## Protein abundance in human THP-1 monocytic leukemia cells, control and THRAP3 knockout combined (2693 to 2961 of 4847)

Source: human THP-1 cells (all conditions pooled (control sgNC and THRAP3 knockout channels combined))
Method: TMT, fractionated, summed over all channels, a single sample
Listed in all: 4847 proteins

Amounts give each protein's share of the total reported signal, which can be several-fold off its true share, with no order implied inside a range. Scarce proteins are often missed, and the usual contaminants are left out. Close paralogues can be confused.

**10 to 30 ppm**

| Gene | Protein |
| --- | --- |
| A0A140VKA9 | Testis secretory sperm-binding protein Li 236P |
| A0A384MDT9 | Epididymis secretory sperm binding protein |
| A0A384MEH9 | Epididymis secretory sperm binding protein |
| A0A384N6G7 | N-acetyl-D-glucosamine kinase |
| A0A384P5L6 | Fumarylacetoacetase |
| A0A7R6KYT5 | MLL-MYH11 fusion protein |
| A8K285 | cDNA FLJ78239 |
| A8K5D5 | cDNA FLJ76832, highly similar to Homo sapiens mitochondrial ribosomal protein L19 (MRPL19), mRNA |
| A8K7Q1 | cDNA FLJ77770, highly similar to Homo sapiens nucleobindin 1 (NUCB1), mRNA |
| A8K8D2 | Centromere protein U |
| A8K940 | cDNA FLJ77630, highly similar to Homo sapiens BPY2 interacting protein 1, mRNA |
| ABHD10 | Palmitoyl-protein thioesterase ABHD10, mitochondrial |
| ACPP | ACPP protein |
| ADCY9 | Adenylate cyclase type 9 |
| ADD1 | Adducin 1 |
| ADD2 | ADD2 protein |
| AK1 | Adenylate kinase isoenzyme 1 |
| AKR1B1 | Aldo-keto reductase family 1 member B1 |
| ALDH3B1 | Aldehyde dehydrogenase family 3 member B1 |
| ANAPC2 | Anaphase-promoting complex subunit 2 |
| APBB1IP | Amyloid beta A4 precursor protein-binding family B member 1-interacting protein |
| ARAP1 | Arf-GAP with Rho-GAP domain, ANK repeat and PH domain-containing protein 1 |
| ARFGAP2 | ADP ribosylation factor GTPase activating protein 2 |
| ARFIP1 | Arfaptin-1 |
| ARID4B | AT-rich interactive domain-containing protein 4B |
| ARLN | Sarcoplasmic/endoplasmic reticulum calcium ATPase regulator ARLN |
| ARMCX3 | Armadillo repeat containing, X-linked 3, isoform CRA_a |
| ASXL2 | ASXL transcriptional regulator 2 |
| ATAD2B | ATPase family AAA domain-containing protein 2B |
| ATG3 | Ubiquitin-like-conjugating enzyme ATG3 |
| ATP2C1 | Calcium-transporting ATPase type 2C member 1 |
| ATP5J | ATP synthase-coupling factor 6, mitochondrial |
| ATP5MJ | ATP synthase F(0) complex subunit j, mitochondrial |
| ATP6AP2 | Renin receptor |
| ATP6V1G1 | V-type proton ATPase subunit G |
| ATXN10 | Ataxin-10 |
| B2R5H0 | Protein S100 |
| B2R6F9 | cDNA, FLJ92932, highly similar to Homo sapiens serine/threonine kinase 38 (STK38), mRNA |
| B2R7I0 | Thioredoxin-related transmembrane protein 2 |
| B2R9L6 | cDNA, FLJ94450, highly similar to Homo sapiens cyclin-dependent kinase 9 (CDC2-related kinase) (CDK9), mRNA |
| B2RAD8 | cDNA, FLJ94852, highly similar to Homo sapiens eukaryotic translation initiation factor 2C, 1 (EIF2C1), mRNA |
| B2RAM6 | cDNA, FLJ95005, highly similar to Homo sapiens kinesin family member 11 (KIF11), mRNA |
| B3KN47 | Anaphase-promoting complex subunit 4 |
| B3KRG2 | General transcription and DNA repair factor IIH helicase subunit XPB |
| B4DQZ5 | cDNA FLJ51634, highly similar to Integrator complex subunit 2 |
| B4E014 | Origin recognition complex subunit 3 |
| B4E1X7 | cDNA FLJ55292, highly similar to Homo sapiens nuclear domain 10 protein (NDP52), mRNA |
| B4GALT1 | Beta-1,4-galactosyltransferase 1 |
| B7Z3A4 | cDNA FLJ56906, highly similar to RNA-binding protein 16 |
| BABAM1 | BRISC and BRCA1-A complex member 1 |
| BCAT1 | Branched-chain-amino-acid aminotransferase |
| BMP2K | BMP-2-inducible protein kinase |
| BRCA1 | Breast cancer type 1 susceptibility protein |
| BROX | BRO1 domain-containing protein BROX |
| BRPF1 | Bromodomain and PHD finger containing 1 |
| C12orf43 | Protein CUSTOS |
| C2CD5 | C2 domain-containing protein 5 |
| CARM1 | Histone-arginine methyltransferase CARM1 |
| CBX8 | Chromobox protein homolog 8 |
| CCDC134 | Coiled-coil domain-containing protein 134 |
| CCDC6 | Coiled-coil domain-containing protein 6 |
| CCDC88A | Coiled-coil domain containing 88A |
| CCNK | Cyclin-K |
| CD84 | SLAM family member 5 |
| CDC23 | Cell division cycle protein 23 homolog |
| CDC2L5 | Cell division cycle 2-like 5 (Cholinesterase-related cell division controller), isoform CRA_a |
| CDCA2 | Cell division cycle associated 2 |
| CDCA8 | Borealin |
| CDK5RAP2 | CDK5 regulatory subunit-associated protein 2 |
| CDV3 | Protein CDV3 homolog |
| CENPB | Major centromere autoantigen B |
| CEPT1 | Choline/ethanolamine phosphotransferase 1 |
| CERS5 | Ceramide synthase 5 |
| CHMP4B | Charged multivesicular body protein 4b |
| CHMP6 | Charged multivesicular body protein 6 |
| CHORDC1 | Cysteine and histidine-rich domain-containing protein 1 |
| CHST14 | Carbohydrate sulfotransferase 14 |
| CHTOP | Chromatin target of PRMT1 |
| CIAO1 | Probable cytosolic iron-sulfur protein assembly protein CIAO1 |
| CLCC1 | Chloride channel CLIC-like protein 1 |
| CLNS1A | Methylosome subunit pICln |
| CLP1 | Polyribonucleotide 5'-hydroxyl-kinase Clp1 |
| CLUH | Clustered mitochondria protein homolog |
| CMTR1 | Cap-specific mRNA (nucleoside-2'-O-)-methyltransferase 1 |
| COASY | Bifunctional coenzyme A synthase |
| COQ6 | Ubiquinone biosynthesis monooxygenase COQ6, mitochondrial |
| COX6B1 | Cytochrome c oxidase subunit 6B1 |
| CPSF4 | Cleavage and polyadenylation specificity factor subunit 4 |
| CSNK1D | Casein kinase 1 delta |
| DDX60L | Putative ATP-dependent RNA helicase DDX60 |
| DENND3 | DENN domain containing 3 |
| DENR | Density-regulated protein |
| DF | DF protein |
| DGLUCY | D-glutamate cyclase |
| DNAJB14 | DnaJ homolog subfamily B member 14 |
| DNAJC2 | DnaJ homolog subfamily C member 2 |
| DSP | Desmoplakin |
| DUSP3 | Dual specificity protein phosphatase 3 |
| EDEM3 | alpha-1,2-Mannosidase |
| EGFL7 | Epidermal growth factor-like protein 7 |
| ELL | RNA polymerase II elongation factor ELL |
| EMB | Embigin |
| EMC3 | ER membrane protein complex subunit 3 |
| EMSY | BRCA2-interacting transcriptional repressor EMSY |
| ENSA | Endosulfine alpha |
| ERBIN | Erbb2 interacting protein |
| ESCO2 | N-acetyltransferase ESCO2 |
| EXOSC6 | Exosome complex component MTR3 |
| FAM20B | Glycosaminoglycan xylosylkinase |
| FAM76B | Protein FAM76B |
| FANCD2 | Fanconi anemia group D2 protein |
| FCGR2A | Fc gamma receptor IIa |
| FMR1 | Fragile X mental retardation 1 |
| GM2A | Ganglioside GM2 activator |
| GMFB | Glia maturation factor beta |
| GMPPA | Mannose-1-phosphate guanylyltransferase regulatory subunit alpha |
| GMPPB | Mannose-1-phosphate guanylyltransferase catalytic subunit beta |
| GOLPH3 | Golgi phosphoprotein 3 |
| GORASP1 | Golgi reassembly stacking protein 1 |
| GPR108 | Protein GPR108 |
| HARS1 | Histidine--tRNA ligase, cytoplasmic |
| hCG_1994066 | U4/U6.U5 small nuclear ribonucleoprotein 27 kDa protein |
| hCG_2002731 | Protein pelota homolog |
| HDHD5 | Haloacid dehalogenase-like hydrolase domain-containing 5 |
| HGSNAT | Heparan-alpha-glucosaminide N-acetyltransferase |
| HMGCL | Hydroxymethylglutaryl-CoA lyase, mitochondrial |
| HTATIP | Histone acetyltransferase |
| HZGJ | Dynein axonemal assembly factor 10 |
| ILK | Integrin-linked protein kinase |
| INOC1 | Chromatin-remodeling ATPase INO80 |
| INSR | Insulin receptor |
| INTS4 | Integrator complex subunit 4 |
| INTS9 | Integrator complex subunit 9 |
| JAK1 | Tyrosine-protein kinase |
| KBTBD11 | Kelch repeat and BTB domain-containing protein 11 |
| KIAA0319L | KIAA0319 like |
| KIN | DNA/RNA-binding protein KIN17 |
| KPNA4 | Importin subunit alpha-3 |
| KYAT3 | Kynurenine--oxoglutarate transaminase 3 |
| L3MBTL3 | Lethal(3)malignant brain tumor-like protein 3 |
| LDHD | Probable D-lactate dehydrogenase, mitochondrial |
| LSM3 | U6 snRNA-associated Sm-like protein LSm3 |
| MAD2L1 | Mitotic spindle assembly checkpoint protein MAD2A |
| MARCHF5 | E3 ubiquitin-protein ligase MARCHF5 |
| MARK2 | non-specific serine/threonine protein kinase |
| MARK3 | non-specific serine/threonine protein kinase |
| MAZ | MYC associated zinc finger protein |
| MCMBP | Mini-chromosome maintenance complex-binding protein |
| MCU | Calcium uniporter protein, mitochondrial |
| MEPCE | 7SK snRNA methylphosphate capping enzyme |
| MERP1 | Mammalian ependymin-related protein 1 |
| MPST | 3-mercaptopyruvate sulfurtransferase |
| MRGBP | MRG/MORF4L-binding protein |
| MRPL48 | Large ribosomal subunit protein mL48 |
| MRPL55 | Large ribosomal subunit protein mL55 |
| MRPL9 | Large ribosomal subunit protein bL9m |
| MRRF | Mitochondrial ribosome recycling factor, isoform CRA_a |
| MSRB2 | Methionine-R-sulfoxide reductase B2, mitochondrial |
| MTPAP | Poly(A) RNA polymerase, mitochondrial |
| NDUFA11 | NADH dehydrogenase [ubiquinone] 1 alpha subcomplex subunit 11 |
| NDUFAF1 | Complex I intermediate-associated protein 30, mitochondrial |
| NDUFB11 | NADH dehydrogenase [ubiquinone] 1 beta subcomplex subunit 11, mitochondrial |
| NDUFB3 | NADH dehydrogenase [ubiquinone] 1 beta subcomplex subunit 3 |
| NDUFS5 | NADH dehydrogenase [ubiquinone] iron-sulfur protein 5 |
| NECTIN2 | Nectin-2 |
| NFYC | Nuclear transcription factor Y subunit gamma |
| NHLRC2 | NHL repeat-containing protein 2 |
| NIP7 | 60S ribosome subunit biogenesis protein NIP7 homolog |
| NOC4L | Nucleolar complex protein 4 homolog |
| NPLOC4 | Nuclear protein localization protein 4 homolog |
| NRF1 | Nuclear respiratory factor 1, isoform CRA_a |
| NT5DC3 | 5'-nucleotidase domain-containing protein 3 |
| OASL | 2'-5'-oligoadenylate synthase-like protein |
| ODF2 | Outer dense fiber of sperm tails 2 |
| OXSR1 | Serine/threonine-protein kinase OSR1 |
| PAAF1 | Proteasomal ATPase-associated factor 1 |
| PAFAH1B1 | Platelet-activating factor acetylhydrolase IB subunit beta |
| PAG1 | Phosphoprotein associated with glycosphingolipid-enriched microdomains 1 |
| PAIP1 | Polyadenylate-binding protein-interacting protein 1 |
| PALS2 | Protein PALS2 |
| PGCP | Carboxypeptidase Q |
| PHF14 | PHD finger protein 14 |
| PIGK | GPI-anchor transamidase |
| PLCB3 | 1-phosphatidylinositol 4,5-bisphosphate phosphodiesterase beta-3 |
| PLSCR1 | Phospholipid scramblase |
| PNISR | Arginine/serine-rich protein PNISR |
| POGK | Pogo transposable element with KRAB domain, isoform CRA_a |
| POLD2 | DNA polymerase delta subunit 2 |
| PPCS | Phosphopantothenate--cysteine ligase |
| PPP4R2 | Serine/threonine-protein phosphatase 4 regulatory subunit 2 |
| PRCC | Papillary renal cell carcinoma isoform 1 |
| PRCP | Prolylcarboxypeptidase |
| PRKAA1 | 5'-AMP-activated protein kinase catalytic subunit alpha-1 |
| PRKCI | Protein kinase C iota type |
| PRRC1 | Protein PRRC1 |
| PTI-1 | Elongation factor 1-alpha 1 |
| PWP1 | PWP1 homolog (S. cerevisiae) |
| PYCARD | Apoptosis-associated speck-like protein containing a CARD |
| PYCR1 | Pyrroline-5-carboxylate reductase 1, mitochondrial |
| Q53EV2 | DNA polymerase |
| Q53HL9 | Sorting nexin-1 |
| Q59GT1 | IkappaB kinase |
| RABGAP1L | RAB GTPase activating protein 1 like |
| RACGAP1 | Rac GTPase activating protein 1, isoform CRA_a |
| RCC1L | RCC1-like G exchanging factor-like protein |
| RELA | RELA proto-oncogene, NF-kB subunit |
| RIGI | Antiviral innate immune response receptor RIG-I |
| RPL7L1 | Ribosomal protein L7-like 1, isoform CRA_b |
| RPS4Y1 | Small ribosomal subunit protein eS4, Y isoform 1 |
| RSRC2 | Arginine/serine-rich coiled-coil protein 2 |
| SDF2 | SDF2 protein |
| SERF2 | Small EDRK-rich factor 2 |
| SERPINF1 | Pigment epithelium-derived factor |
| SEZ6L2 | Seizure related 6 homolog like 2 |
| SH3GLB1 | Endophilin-B1 |
| SHINC3 | SHINC3 |
| SKIC3 | Superkiller complex protein 3 |
| SLC25A4 | ADP/ATP translocase |
| SLC27A4 | Long-chain fatty acid transport protein 4 |
| SLFN11 | Schlafen family member 11 |
| SMARCD1 | SWI/SNF related, matrix associated, actin dependent regulator of chromatin, subfamily d, member 1, isoform CRA_c |
| SNTB1 | Beta-1-syntrophin |
| SNX27 | Sorting nexin-27 |
| SP1 | Transcription factor Sp1 |
| SP9 | Transcription factor Sp9 |
| SPI1 | Transcription factor PU.1 |
| SPIN | Spindlin, isoform CRA_a |
| SRFBP1 | Serum response factor-binding protein 1 |
| SSU72 | RNA polymerase II subunit A C-terminal domain phosphatase SSU72 |
| STBD1 | Starch-binding domain-containing protein 1 |
| STRN | Striatin |
| STX7 | Syntaxin-7 |
| SUDS3 | Sin3 histone deacetylase corepressor complex component SDS3 |
| TATDN1 | Deoxyribonuclease TATDN1 |
| TBC1D5 | TBC1 domain family, member 5, isoform CRA_b |
| TDP1 | Tyrosyl-DNA phosphodiesterase 1 |
| TIMM13 | Mitochondrial import inner membrane translocase subunit Tim13 |
| TIPRL | TIP41-like protein |
| TMEM179B | Transmembrane protein 179B |
| TMPPE | Transmembrane protein with metallophosphoesterase domain |
| TNPO3 | Transportin 3 |
| TNRC15 | Trinucleotide repeat containing 15, isoform CRA_a |
| TONSL | Tonsoku-like protein |
| TOPBP1 | DNA topoisomerase 2-binding protein 1 |
| TRABD | TraB domain containing |
| TRAPPC8 | Trafficking protein particle complex subunit 8 |
| TRMT1 | tRNA (guanine(26)-N(2))-dimethyltransferase |
| TROVE2 | TROVE domain family, member 2, isoform CRA_b |
| TSNAX | Translin-associated factor X, isoform CRA_c |
| TSPAN3 | Tetraspanin-3 |
| TUBGCP3 | Gamma-tubulin complex component 3 |
| TWF2 | Twinfilin actin binding protein 2 |
| TXNIP | Thioredoxin-interacting protein |
| USF1 | Upstream stimulatory factor 1 |
| USP4 | Ubiquitin carboxyl-terminal hydrolase |
| USP42 | Ubiquitin specific peptidase 42 |
| VPS72 | Vacuolar protein sorting-associated protein 72 homolog |
| WAC | WW domain containing adaptor with coiled-coil |
| WAS | Actin nucleation-promoting factor WAS |
| WASF2 | Actin-binding protein WASF2 |
| WDR6 | WD repeat domain 6 |
| WDR77 | Testis tissue sperm-binding protein Li 44a |
| YIPF1 | Protein YIPF1 |
| ZBTB33 | Transcriptional regulator Kaiso |
| ZC3HC1 | Zinc finger C3HC-type protein 1 |
| ZNF143 | ZNF143 protein |
| ZNF512B | Zinc finger protein 512B |
| ZNF592 | Zinc finger protein 592 |
| ZNF598 | E3 ubiquitin-protein ligase ZNF598 |